# CAR 25:3

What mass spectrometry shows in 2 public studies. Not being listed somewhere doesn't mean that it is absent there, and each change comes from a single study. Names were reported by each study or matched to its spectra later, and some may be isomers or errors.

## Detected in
- blood (Homo sapiens); 1 study
- liver (Mus musculus); 1 study
- brain (Mus musculus); 1 study